**Chlorocebus sabaeus PPL – Periplakin**

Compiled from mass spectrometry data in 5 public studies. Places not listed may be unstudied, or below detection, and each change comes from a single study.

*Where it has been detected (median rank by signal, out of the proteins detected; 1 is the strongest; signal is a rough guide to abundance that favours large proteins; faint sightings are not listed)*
• Vero E6 cells — #240 of 5100 (2 studies, 63 to 410)
• Vero E6 cells (Chlorocebus sabaeus with Severe acute respiratory syndrome coronavirus 2) — #630 of 4300 (4 studies, 140 to 760)
• COS-7 cells — #2900 of 7900 (1 study)